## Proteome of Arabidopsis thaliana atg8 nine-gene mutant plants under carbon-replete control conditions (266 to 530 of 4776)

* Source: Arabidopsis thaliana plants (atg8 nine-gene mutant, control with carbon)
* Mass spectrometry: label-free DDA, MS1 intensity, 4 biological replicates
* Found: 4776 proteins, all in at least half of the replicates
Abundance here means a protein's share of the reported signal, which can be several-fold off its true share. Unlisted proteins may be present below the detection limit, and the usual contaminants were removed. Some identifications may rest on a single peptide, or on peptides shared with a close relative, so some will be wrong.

* RPS26C (Small ribosomal subunit protein eS26x)  0.073%
* At1g09620 (Leucine--tRNA ligase, cytoplasmic)  0.072%
* PRXIIB (Peroxiredoxin-2B)  0.072%
* At1g57720 (Probable elongation factor 1-gamma 2)  0.071%
* PKP1 (Plastidial pyruvate kinase 1, chloroplastic)  0.071%
* At5g28840 (GDP-mannose 3,5-epimerase)  0.071%
* AT5G19770.1 (tubulin alpha-3)  0.071%
* CCT4 (T-complex protein 1 subunit delta)  0.07%
* NTR2 (Thioredoxin reductase 2)  0.07%
* CSY4 (Citrate synthase 4, mitochondrial)  0.069%
* RPN1A (26S proteasome non-ATPase regulatory subunit 2 homolog A)  0.069%
* RPL24B (Large ribosomal subunit protein eL24y)  0.068%
* COR47 (Dehydrin COR47)  0.068%
* At2g32240 (PAMP-INDUCED COILED COIL)  0.068%
* GSTF7 (Glutathione S-transferase F7)  0.068%
* RPL4D (Large ribosomal subunit protein uL4y)  0.067%
* UXS3 (UDP-glucuronic acid decarboxylase 3)  0.067%
* RPN5A (26S proteasome non-ATPase regulatory subunit 12 homolog A)  0.067%
* SHM1 (Serine hydroxymethyltransferase 1, mitochondrial)  0.066%
* CCT2 (T-complex protein 1 subunit beta)  0.066%
* RPN3A (26S proteasome non-ATPase regulatory subunit 3 homolog A)  0.066%
* NMT2 (Phosphoethanolamine N-methyltransferase 2)  0.066%
* FOLD2 (Bifunctional protein FolD 2)  0.066%
* LHCB1.3 (Chlorophyll a-b binding protein 1, chloroplastic)  0.066%
* GAD1 (Glutamate decarboxylase 1)  0.066%
* CFBP1 (Fructose-1,6-bisphosphatase 1, chloroplastic)  0.066%
* At3g13860 (Chaperonin CPN60-like 2, mitochondrial)  0.066%
* PPA6 (Soluble inorganic pyrophosphatase 6, chloroplastic)  0.065%
* RPL5 (Large ribosomal subunit protein uL5c)  0.065%
* CCOAOMT1 (Caffeoyl-CoA O-methyltransferase 1)  0.065%
* OOP (Organellar oligopeptidase A, chloroplastic/mitochondrial)  0.065%
* RPS1 (Small ribosomal subunit protein bS1c)  0.065%
* PGM2 (Probable 2,3-bisphosphoglycerate-independent phosphoglycerate mutase 2)  0.064%
* CCT8 (T-complex protein 1 subunit theta)  0.064%
* EBP1 (ERBB-3 BINDING PROTEIN 1)  0.064%
* RPL1 (Large ribosomal subunit protein uL1c)  0.064%
* At2g37660 (Uncharacterized protein At2g37660, chloroplastic)  0.064%
* PFP-BETA1 (Pyrophosphate--fructose 6-phosphate 1-phosphotransferase subunit beta 1)  0.063%
* SAM1 (S-adenosylmethionine synthase 1)  0.063%
* At4g34450 (Coatomer subunit gamma)  0.063%
* MPT3 (Mitochondrial phosphate carrier protein 3, mitochondrial)  0.063%
* PKP2 (Plastidial pyruvate kinase 2)  0.063%
* PAB8 (Polyadenylate-binding protein 8)  0.063%
* At5g11200 (homolog of human UAP56 b)  0.062%
* CCT7 (T-complex protein 1 subunit eta)  0.062%
* PDH2 (Pyruvate dehydrogenase E1 component subunit beta-1, mitochondrial)  0.062%
* ML3 (MD-2-related lipid-recognition protein 3)  0.062%
* RPL35D (Large ribosomal subunit protein uL29w)  0.062%
* RPS23A (Small ribosomal subunit protein uS12z)  0.062%
* ASP3 (Aspartate aminotransferase 3, chloroplastic)  0.061%
* PCAP1 (Plasma membrane-associated cation-binding protein 1)  0.06%
* At3g26450 (Major latex protein, putative)  0.06%
* CCT6A (T-complex protein 1 subunit zeta 1)  0.06%
* RPS27B (Small ribosomal subunit protein eS27y)  0.059%
* rps2 (Small ribosomal subunit protein uS2c)  0.059%
* rps3 (Small ribosomal subunit protein uS3c)  0.059%
* XK2 (Xylulose kinase 2)  0.059%
* FMOGS-OX3 (Flavin-containing monooxygenase FMO GS-OX3)  0.059%
* RPS16B (Small ribosomal subunit protein uS9y)  0.059%
* RPS24A (Small ribosomal subunit protein eS24z)  0.059%
* BGLU23 (Beta-glucosidase 23)  0.058%
* BCA4 (Beta carbonic anhydrase 4)  0.058%
* RPL34A (Large ribosomal subunit protein eL34z)  0.058%
* LTA2 (Dihydrolipoyllysine-residue acetyltransferase component 4 of pyruvate dehydrogenase complex, chloroplastic)  0.058%
* PRF2 (Profilin-2)  0.058%
* RPL3A (Large ribosomal subunit protein uL3c)  0.058%
* ALATS (Alanine--tRNA ligase)  0.058%
* TUBB9 (Tubulin beta-9 chain)  0.057%
* RPL37AC (Large ribosomal subunit protein eL43y)  0.057%
* GRF8 (14-3-3-like protein G-BOX factor 14 kappa)  0.057%
* CCT1 (T-complex protein 1 subunit alpha)  0.057%
* GDI1 (Guanosine nucleotide diphosphate dissociation inhibitor 1)  0.057%
* IPP2 (Isopentenyl-diphosphate Delta-isomerase II, chloroplastic)  0.056%
* CCT5 (T-complex protein 1 subunit epsilon)  0.056%
* MPPalpha1 (Probable mitochondrial-processing peptidase subunit alpha-1, mitochondrial)  0.055%
* OASC (Cysteine synthase, mitochondrial)  0.055%
* RFNR1 (Ferredoxin--NADP reductase, root isozyme 1, chloroplastic)  0.055%
* GGP1 (Gamma-glutamyl peptidase 1)  0.054%
* RPL38A (Large ribosomal subunit protein eL38z/eL38y)  0.054%
* DHAD (Dihydroxy-acid dehydratase, chloroplastic)  0.054%
* At1g56190 (Phosphoglycerate kinase 2, chloroplastic)  0.054%
* SUR1 (S-alkyl-thiohydroximate lyase SUR1)  0.054%
* ADF3 (Actin-depolymerizing factor 3)  0.054%
* ACBP6 (Acyl-CoA-binding domain-containing protein 6)  0.054%
* PAP13 (Probable plastid-lipid-associated protein 13, chloroplastic)  0.054%
* ACCT2 (Acetyl-CoA acetyltransferase 2)  0.054%
* RPL6 (Large ribosomal subunit protein uL6c)  0.053%
* RPT6A (26S proteasome regulatory subunit 8 homolog A)  0.053%
* RPS13 (Small ribosomal subunit protein uS13c)  0.053%
* LYSA2 (Diaminopimelate decarboxylase 2, chloroplastic)  0.053%
* PGI1 (Glucose-6-phosphate isomerase 1, chloroplastic)  0.053%
* At1g30230 (Elongation factor 1-delta 1)  0.052%
* PHS1 (Alpha-glucan phosphorylase 1)  0.052%
* RPS2A (Small ribosomal subunit protein uS5z)  0.052%
* RGP1 (UDP-arabinopyranose mutase 1)  0.052%
* TSB1 (Tryptophan synthase beta chain 1, chloroplastic)  0.052%
* TIG (Trigger factor-like protein TIG, Chloroplastic)  0.051%
* CPX1 (Coproporphyrinogen-III oxidase 1, chloroplastic)  0.051%
* RPL7C (Large ribosomal subunit protein uL30x)  0.051%
* RPL11 (Large ribosomal subunit protein uL11c)  0.051%
* RPL28A (Large ribosomal subunit protein eL28z)  0.05%
* RPN6 (26S proteasome non-ATPase regulatory subunit 11 homolog)  0.05%
* At2g21250 (NAD(P)-linked oxidoreductase superfamily protein)  0.05%
* At3g55410 (2-oxoglutarate dehydrogenase, E1 subunit-like protein)  0.05%
* IMPA2 (Importin subunit alpha-2)  0.05%
* ACS (Acetyl-coenzyme A synthetase, chloroplastic/glyoxysomal)  0.05%
* RPL9 (Large ribosomal subunit protein bL9c)  0.05%
* ALDH2B4 (Aldehyde dehydrogenase family 2 member B4, mitochondrial)  0.05%
* RPS10A (Small ribosomal subunit protein eS10z)  0.049%
* PAG1 (Proteasome subunit alpha type-3)  0.049%
* AGT1 (Serine--glyoxylate aminotransferase)  0.049%
* RPT3 (26S proteasome regulatory subunit 6B homolog)  0.049%
* APS2 (ATP sulfurylase 2)  0.049%
* AT5G19820.1 (EMBRYO DEFECTIVE 2734, (karyopherin enabling the transport of the cytoplasmic HYL1)  0.049%
* RBG8 (Glycine-rich RNA-binding protein 8)  0.049%
* GER3 (Germin-like protein subfamily 3 member 3)  0.048%
* APS1 (Glucose-1-phosphate adenylyltransferase small subunit, chloroplastic)  0.048%
* AED3 (Aspartyl protease AED3)  0.048%
* CCH (Copper transport protein CCH)  0.048%
* RPL4 (Large ribosomal subunit protein uL4c)  0.048%
* PYRE-F (Uridine 5'-monophosphate synthase)  0.048%
* PDX13 (Pyridoxal 5'-phosphate synthase subunit PDX1.3)  0.048%
* GAD2 (Glutamate decarboxylase 2)  0.048%
* NRS/ER (Bifunctional dTDP-4-dehydrorhamnose 3,5-epimerase/dTDP-4-dehydrorhamnose reductase)  0.048%
* AHA2 (ATPase 2, plasma membrane-type)  0.048%
* At1g29470 (Probable methyltransferase PMT24)  0.048%
* DJ1A (Protein DJ-1 homolog A)  0.048%
* PDH-E1 ALPHA (Pyruvate dehydrogenase E1 component subunit alpha-3, chloroplastic)  0.048%
* AHB1 (Anaerobic nitrite reductase AHB1)  0.048%
* ISPG (4-hydroxy-3-methylbut-2-en-1-yl diphosphate synthase (ferredoxin), chloroplastic)  0.047%
* At4g24830 (Argininosuccinate synthase, chloroplastic)  0.047%
* PHB3 (Prohibitin-3, mitochondrial)  0.047%
* rps4 (Small ribosomal subunit protein uS4c)  0.047%
* MOD1 (Enoyl-[acyl-carrier-protein] reductase [NADH], chloroplastic)  0.047%
* At1g66430 (Probable fructokinase-6, chloroplastic)  0.047%
* At1g14810 (Semialdehyde dehydrogenase family protein)  0.047%
* ELF5A-2 (Eukaryotic translation initiation factor 5A-2)  0.046%
* CP33 (RNA-binding protein CP33, chloroplastic)  0.046%
* VHA-E1 (V-type proton ATPase subunit E1)  0.046%
* At5g63680 (Pyruvate kinase)  0.046%
* GRF2 (14-3-3-like protein GF14 omega)  0.046%
* HSP70-7 (Heat shock 70 kDa protein 7, chloroplastic)  0.046%
* PAA1 (Proteasome subunit alpha type-6-A)  0.046%
* At3g13930 (Dihydrolipoyllysine-residue acetyltransferase component 2 of pyruvate dehydrogenase complex, mitochondrial)  0.046%
* RPS20A (Small ribosomal subunit protein uS10z/uS10x)  0.045%
* KAS1 (3-oxoacyl-[acyl-carrier-protein] synthase I, chloroplastic)  0.045%
* GLYK (D-glycerate 3-kinase, chloroplastic)  0.045%
* RPN2A (26S proteasome non-ATPase regulatory subunit 1 homolog A)  0.045%
* RPS30A (Small ribosomal subunit protein eS30z/eS30y/eS30x)  0.045%
* SDH (Sorbitol dehydrogenase)  0.045%
* APXS (L-ascorbate peroxidase S, chloroplastic/mitochondrial)  0.045%
* At4g10480 (Nascent polypeptide-associated complex subunit alpha-like protein 4)  0.045%
* PCK1 (Phosphoenolpyruvate carboxykinase (ATP) 1)  0.045%
* HEME2 (Uroporphyrinogen decarboxylase 2, chloroplastic)  0.044%
* RPT1A (26S proteasome regulatory subunit 7 homolog A)  0.044%
* AT2G35660.1  0.044%
* GLYR1 (Glyoxylate/succinic semialdehyde reductase 1)  0.044%
* NDPK2 (Nucleoside diphosphate kinase II, chloroplastic)  0.044%
* NMT3 (Phosphoethanolamine N-methyltransferase 3)  0.044%
* CYP73A5 (Trans-cinnamate 4-monooxygenase)  0.044%
* CP29B (RNA-binding protein CP29B, chloroplastic)  0.044%
* ALDH11A3 (NADP-dependent glyceraldehyde-3-phosphate dehydrogenase)  0.043%
* PGIC (Glucose-6-phosphate isomerase, cytosolic)  0.043%
* At4g31480 (Coatomer subunit beta-1)  0.043%
* CP29A (29 kDa ribonucleoprotein, chloroplastic)  0.043%
* PURA (Adenylosuccinate synthetase, chloroplastic)  0.043%
* NIA2 (Nitrate reductase [NADH] 2)  0.043%
* MPPbeta (Probable mitochondrial-processing peptidase subunit beta, mitochondrial)  0.043%
* SBP1 (Selenium-binding protein 1)  0.042%
* ACLA-3 (ATP-citrate synthase alpha chain protein 3)  0.042%
* At1g60710 (Probable aldo-keto reductase 4)  0.042%
* GEP (Probable glutamyl endopeptidase, chloroplastic)  0.042%
* CINV1 (Alkaline/neutral invertase CINV1)  0.042%
* PXM16 (Insulin-degrading enzyme-like 1, peroxisomal)  0.042%
* At5g55070 (Dihydrolipoyllysine-residue succinyltransferase component of 2-oxoglutarate dehydrogenase complex 1, mitochondrial)  0.042%
* RPS3AB (Small ribosomal subunit protein eS1y)  0.042%
* NTF2B (Nuclear transport factor 2B)  0.042%
* EMB1027 (Arginine--tRNA ligase, chloroplastic/mitochondrial)  0.042%
* SYNC1 (Asparagine--tRNA ligase, cytoplasmic 1)  0.041%
* GRF9 (14-3-3-like protein GF14 mu)  0.041%
* FUM1 (Fumarate hydratase 1, mitochondrial)  0.041%
* VDAC3 (Mitochondrial outer membrane protein porin 3)  0.041%
* POP2 (Gamma-aminobutyrate transaminase POP2, mitochondrial)  0.041%
* ALDH2C4 (Aldehyde dehydrogenase family 2 member C4)  0.041%
* RPN7 (26S proteasome non-ATPase regulatory subunit 6 homolog)  0.041%
* SPDSYN1 (Spermidine synthase 1)  0.041%
* PSRP2 (Small ribosomal subunit protein cS22)  0.041%
* CLPP5 (ATP-dependent Clp protease proteolytic subunit 5, chloroplastic)  0.041%
* PRXIIF (Peroxiredoxin-2F, mitochondrial)  0.041%
* RPS3A (Small ribosomal subunit protein uS3z)  0.041%
* CSP41B (Chloroplast stem-loop binding protein of 41 kDa b, chloroplastic)  0.04%
* GAPA2 (Glyceraldehyde-3-phosphate dehydrogenase GAPA2, chloroplastic)  0.04%
* PDIL1-4 (Protein disulfide isomerase-like 1-4)  0.04%
* SFGH (S-formylglutathione hydrolase)  0.04%
* rps8 (Small ribosomal subunit protein uS8c)  0.04%
* CPN10-2 (10 kDa chaperonin 2, chloroplastic)  0.04%
* At1g18270 (Ketose-bisphosphate aldolase class-II family protein)  0.04%
* GRF6 (14-3-3-like protein G-BOX factor 14 lambda)  0.039%
* RPN11 (26S proteasome non-ATPase regulatory subunit 14 homolog)  0.039%
* RPL15 (Large ribosomal subunit protein uL15c)  0.039%
* NAD-ME2 (NAD-dependent malic enzyme 2, mitochondrial)  0.039%
* DJ1F (DJ-1 protein homolog F)  0.039%
* PAE1 (Proteasome subunit alpha type-5-A)  0.039%
* ALDH7B4 (Aldehyde dehydrogenase family 7 member B4)  0.039%
* RPT4A (26S proteasome regulatory subunit 10B homolog A)  0.039%
* CML13 (Probable calcium-binding protein CML13)  0.039%
* RPT2A (26S proteasome regulatory subunit 4 homolog A)  0.039%
* AT5G36700.1 (2-phosphoglycolate phosphatase 1)  0.038%
* rpl14 (Large ribosomal subunit protein uL14c)  0.038%
* HEMB1 (Delta-aminolevulinic acid dehydratase 1, chloroplastic)  0.038%
* SBP2 (Selenium-binding protein 2)  0.038%
* PMM (Phosphomannomutase)  0.038%
* GSH2 (Glutathione synthetase, chloroplastic)  0.038%
* MTHFR2 (Methylenetetrahydrofolate reductase (NADH) 2)  0.038%
* GRXC2 (Glutaredoxin-C2)  0.038%
* At5g58330 (Malate dehydrogenase [NADP], chloroplastic)  0.038%
* TIF3A1 (Eukaryotic translation initiation factor 3 subunit A)  0.038%
* FQR1 (NAD(P)H dehydrogenase (quinone) FQR1)  0.038%
* HS1 (Stress-response A/B barrel domain-containing protein HS1)  0.038%
* AOR (NADPH-dependent alkenal/one oxidoreductase, chloroplastic)  0.038%
* At5g47330 (Uncharacterized protein)  0.037%
* PAD2 (Proteasome subunit alpha type-7-B)  0.037%
* GLPK (Glycerol kinase)  0.037%
* TGG2 (Myrosinase 2)  0.037%
* BCAT3 (Branched-chain-amino-acid aminotransferase 3, chloroplastic)  0.037%
* CAD9 (Probable cinnamyl alcohol dehydrogenase 9)  0.037%
* CYS6 (Cysteine proteinase inhibitor 6)  0.037%
* WIN1 (Acetylornithine aminotransferase, chloroplastic/mitochondrial)  0.037%
* RPT5A (26S proteasome regulatory subunit 6A homolog A)  0.037%
* DRT112 (Plastocyanin major isoform, chloroplastic)  0.037%
* At3g24170 (Glutathione reductase, cytosolic)  0.037%
* ALDH10A8 (Aminoaldehyde dehydrogenase ALDH10A8, chloroplastic)  0.037%
* BTR1 (Protein BTR1)  0.037%
* BCAT4 (Methionine aminotransferase BCAT4)  0.037%
* PDIL1-2 (Protein disulfide isomerase-like 1-2)  0.036%
* XYLA (Xylose isomerase)  0.036%
* RPL35A (Large ribosomal subunit protein uL29z)  0.036%
* At5g27470 (Serine--tRNA ligase, cytoplasmic)  0.036%
* ACR11 (ACT domain-containing protein ACR11)  0.036%
* AT1G48860.1 (5-enolpyruvylshikimate-3-phosphate synthase)  0.036%
* At4g16260 (Probable glucan endo-1,3-beta-glucosidase At4g16260)  0.036%
* At5g02240 (Uncharacterized protein At5g02240)  0.036%
* CLPP4 (ATP-dependent Clp protease proteolytic subunit 4, chloroplastic)  0.036%
* ATX1 (Copper transport protein ATX1)  0.035%
* PAB1 (Proteasome subunit alpha type-2-A)  0.035%
* EIF4A1 (Eukaryotic initiation factor 4A-1)  0.035%
* APT1 (Adenine phosphoribosyltransferase 1, chloroplastic)  0.035%
* HACL (2-hydroxyacyl-CoA lyase)  0.035%
* RPS28A (Small ribosomal subunit protein eS28z/eS28y)  0.035%
* PBF1 (Proteasome subunit beta type-1)  0.035%
* RPP1A (Large ribosomal subunit protein P1w)  0.035%
* MP3 (Probable steroid-binding protein 3)  0.035%
* At3g08740 (Elongation factor P (EF-P) family protein)  0.035%
* SOT16 (Cytosolic sulfotransferase 16)  0.035%
* CPN10 (10 kDa chaperonin, mitochondrial)  0.035%
* PGMP (Phosphoglucomutase, chloroplastic)  0.035%
* SSU1 (3-isopropylmalate dehydratase small subunit 1)  0.035%
* rps5 (Small ribosomal subunit protein uS5c)  0.035%
* RPS7A (Small ribosomal subunit protein eS7z)  0.035%
* PYD1 (Dihydropyrimidine dehydrogenase (NADP(+)), chloroplastic)  0.035%
* AKHSDH1 (Bifunctional aspartokinase/homoserine dehydrogenase 1, chloroplastic)  0.035%
* AT2G30200.1 (EMBRYO DEFECTIVE 3147, malonyl CoA-ACP malonyltransferase)  0.034%
* E1 ALPHA (Pyruvate dehydrogenase E1 component subunit alpha-1, mitochondrial)  0.034%
* AKR2A (Ankyrin repeat domain-containing protein 2A)  0.034%
* FKBP62 (Peptidyl-prolyl cis-trans isomerase FKBP62)  0.034%